**PA3226 – Probable hydrolase in Pseudomonas aeruginosa [Q9HZ14]**

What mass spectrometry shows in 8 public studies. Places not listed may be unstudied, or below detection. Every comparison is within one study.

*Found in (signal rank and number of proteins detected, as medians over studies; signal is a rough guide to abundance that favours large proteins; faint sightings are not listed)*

- cultured cells [no. 1600 of 3800 (5 studies, 1200 to 2700)]
- cultured cells (Pseudomonas aeruginosa with Pseudomonas phage WCHPA-P1) [no. 1700 of 3400 (1 study)]
- cultured cells (Pseudomonas aeruginosa with Pseudomonas phage phiKZ) [no. 1600 of 2700 (1 study)]

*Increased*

- Pseudomonas aeruginosa clinical isolate LESB58 grown in cation-adjusted Mueller-Hinton broth | carbenicillin (4 h) vs untreated 4 h control | 1.9-fold (n=4)

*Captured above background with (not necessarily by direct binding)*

- probe-labelled, biotin-enriched proteins from Pseudomonas aeruginosa PAO1 cells | heme probe IW02 vs DMSO | 5.4-fold (n=4)
- probe-labelled, biotin-enriched proteins from Pseudomonas aeruginosa PAO1 cells | heme probe IW28 vs DMSO | 2.5-fold (n=4)
- streptavidin enrichments of D3 probe-labelled proteins from Pseudomonas aeruginosa PAO1 cells | 100 µM D3 probe enrichment vs DMSO | 2.5-fold (n=4)
- streptavidin enrichments of D3 probe-labelled proteins from Pseudomonas aeruginosa PAO1 cells | 10 µM D3 probe enrichment vs DMSO | 5.4-fold (n=4)